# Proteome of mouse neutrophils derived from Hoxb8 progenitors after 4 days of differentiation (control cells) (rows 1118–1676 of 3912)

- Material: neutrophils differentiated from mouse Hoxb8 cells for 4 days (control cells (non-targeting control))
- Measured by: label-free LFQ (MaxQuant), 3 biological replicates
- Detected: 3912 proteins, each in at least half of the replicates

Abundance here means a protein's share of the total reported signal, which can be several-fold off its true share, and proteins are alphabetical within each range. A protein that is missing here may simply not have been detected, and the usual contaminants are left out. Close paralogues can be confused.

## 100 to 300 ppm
Actl6a; Adk; Adsl; Atp6v0a1; Bcat2; Btf3; Camk1d; Casp1; Cmtm7; Dnpep; Dynlt1; Echs1; Eftud2; Eif3b; Fcgr3; Golim4; Hadh; Hmgcl; Idh3g; Klra17.
Lamtor1; Lipa; Ltb4r; Mrpl12; Nap1l4; Ncapg; Nt5dc2; Osbpl8; Pafah1b1; Pck2; Pilrb2; Plaur; Ppp1r3d; Ppp2ca; Ppp3ca; Prex1; Psmb7; Psmd8; Ptpn1; Rab5b.
Rars1; Sh3kbp1; Smchd1; Smu1; Snrpa; Spcs1; Spi1; Srp14; Tfrc; Uchl3/Uchl4; Wars1; Xpnpep1; Ykt6.

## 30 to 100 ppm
Abhd5; Abi1; Abr; Acaa1a; Acad9; Acadm; Acads; Acadsb; Acbd3; Acot9/Acot10; Acox3; Acp1; Adam10; Adprh; Adrm1; Agl; Agpat2; Aimp1; Aip; Ak2; Akr1a1; Aldh18a1; Aldh3a2.
Aldh4a1; Ampd2; Ap2m1; Ap3b1; Apaf1; Apeh; Aqr; Arf6; Arfgef2; Arhgap25; Arhgap31; Arhgap9; Arl11; Arl8a; Asap1; Asns; Ass1; Atp2a3; Atp6ap1; Atxn10; Bag2; Bag6; Bcap31.
Bdh1; Bid; Blvra; Bola2; Brk1; Btk; Bzw1; Ca2; Calu; Camk1; Cand1; Casp8; Cast; Cbl; Cbx5; Ccar2; Ccdc88b; Cd14; Cd300lf; Cd34; Cd68; Cdc37; Cdc5l.
Cdk2; Cds2; Cebpe; Chchd3; Cherp; Chmp1b1/Chmp1b2; Chmp2a; Chst12; Clint1; Cnpy2; Cnpy3; Cog7; Copg1; Cops2; Cops3; Cops4; Cops5; Cops7b; Copz1; Cpsf2; Cpsf6; Crkl; Csde1.
Csk; Csrp1; Cstf2; Ctbp1; Cul3; Cyb5r3; Cyfip2; Dck; Dctn1; Dctn2; Ddb1; Ddi2; Ddx18; Ddx21; Def6; Dennd5a; Dhcr24; Diaph1; Dnajc13; Dnajc3; Dnmt1; Dock11; Dpm3.
Dtymk; Dync1li1; Dynll2; Dynlrb1; Ecpas; Edc4; Ehbp1l1; Ehd4; Eif1ax; Eif3g; Eif3h; Eif3k; Eif3l; Eif4e; Eif5b; Emc1; Emc2; Emd; Eml2; Epb41; Eprs1; Ergic1; Erlin2.
Ermp1; Erp44; Etf1; Etv6; Exoc7; Ezh2; Far1; Farsb; Fcgr2; Fgd3; Fkbp15; Fkbp3; Fkbp4; Fkbp5; Fli1; Fnbp1; Fubp1; Fxyd5; G3bp2; Galc; Galk1; Gapvd1; Gars1.
Gart; Gba1; Gcc2; Gcn1; Gdi1; Get3; Gfus; Gga1; Ggh; Gid8; Git2; Glg1; Gls; Glyr1; Gmfb; Gnpda1; Gns; Gpc1; Gspt1; Gsto1; Hars1; Hectd4; Hibadh.
Hmgb3; Hnrnpdl; Hnrnph2; Hnrnpr; Hnrnpul1; Hook3; Hsd17b4; Hsd17b7; Hspa14; Hsph1; Iars1; Iars2; Idi1; Ier3ip1; Igf2bp3; Igsf6; Ikzf1; Ilf2; Impa1; Impdh2; Ipo5; Ist1; Itpa.
Kars1; Kpna1; Kpna4; Lamtor5; Lap3; Lars1; Letm1; Lgals9; Lilrb4a; Lipe; Lmnb2; Lnpk; Lrch4; Lrpap1; Lsm2; Lsm3; Lsm4; Lsm6; Luc7l2; Luc7l3; Lypla1; Magohb/Magoh; Magt1.
Map2k1; Map2k2; Map2k4; Mapkapk2; Mat2a; Mcee; Mettl9; Mideas; Mrpl46; Mrps27; Msh2; Msh6; Mta2; Mtdh; Mthfd1l; Mvd; Mycbp; Myd88; Myg1; Myl12a; Myo9b; Nadk; Naip2.
Napa; Nbeal2; Nceh1; Nckap1l; Ndufa10; Ndufa9; Ndufb11; Ndufs3; Neu1; Nnt; Nomo1; Nop56; Nploc4; Nrbp1; Nrdc; Nsun2; Nt5c2; Nucb2; Nudt21; Nup133; Nup160; Nup205; Nup210.
Nup43; Nup54; Nup62; Nup93; Nup98; MLV-related proviral Env polyprotein (P10404); Pabpc4; Palm; Papss2; Pbxip1; Pcyox1l; Pde6d; Pdhx; Pdk3; Pds5b; Pfdn2; Pfdn5; Pfdn6; Pi16; Picalm; Pigs; Pik3ap1; Pik3r4.
Pin4; Pip4k2a; Pirb; Pkn1; Pla2g4a; Plaa; Plekho2; Pmm2; Pnn; Pnpla2; Ppil1; Ppox; Ppp1cb; Ppp1r12a; Ppp1r2; Ppp1r7; Ppp6r1; Ppp6r3; Prkab1; Prkaca; Prkag1; Prkar1a; Prmt1.
Prpf4; Prpf40a; Psen1; Psmd14; Psmd4; Psme3; Psmg3; Pspc1; Pstpip2; Ptk2b; Ptpn12; Ptpre; Pycr2; Pygb; Qars1; Qki; Rab11fip1; Rab18; Rab35; Rab43; Rab4b; Rab9a; Rad23b.
Ranbp2; Rangap1; Rap1a; Rap2c; Rasgrp2; Raver1; Rbm14; Rbm25; Rcc2; Rdh11; Rdx; Rer1; Rfc2; Rflnb; Rgs19; Rin3; Rnps1; Rpa3; Rpia; Rpl36a; Rps15; Rps21; Rps6ka2.
Rragc/Rragd; RTRAF; Ruvbl2; Sacm1l; Sae1; Safb; Sap18; Sars1; Scamp1; Scarb2; Sdcbp; Sdf2l1; Sdhb; Sec11c; Sec13; Sec31a; Sema4a; Sephs1; Sepsecs; Septin6; Sf3a1; Sf3a3; Sf3b2.
Sf3b4; Sf3b6; Sfxn3; Sh3bgrl; Sh3gl1; Shank3; Skic8; Skp1; Slc16a1; Slc16a3; Slc1a5; Slc25a1; Slc25a11; Slc25a12; Slc25a4; Slc2a1; Slk; Smap1; Smarca4; Smarca5; Smarcd2; Smarce1; Smc1a.
Smc3; Smc4; Smc5; Snap29; Snrnp70; Snrpa1; Snrpb2; Snrpf; Snrpn/Snrpb; Snw1; Snx12; Snx2; Snx3; Snx6; Soat1; Sorl1; Sort1; Sp100; Spn; Sptlc1; Sptlc2; Srm; Srp54.
Srp68; Srpk2; Srpra; Srrt; Stap1; Stat3; Stat5b; Stat6; Sting1; Stk10; Stk38; Strap; Strn; Stx7; Suclg2; Sugt1; Sumo1; Tap2; Tapbp; Tarbp1; Tars1; Tbcb; Tbk1.
Tcea1; Thrap3; Timm50; Tlr13; Tma7; Tmcc1; Tmco1; Tmem165; Tmem33; Tom1; Tomm40; Tomm70; Top1; Top2a; Tor1a; Tor4a; Tpp1; Tra2a; Trap1; Trappc3; Trappc8; Trem3; Trip11.
Ttn; Txndc17; Txnrd1; Uba2; Ubap2l; Ube2h; Ubqln1; Ubxn1; Uchl5; Ufm1; Ugdh; Upf1; Uqcrh; Uqcrq; Usp14; Vbp1; Vps29; Vrk1; Wasf2; Xdh; Xpo5; Yars1; Znf207.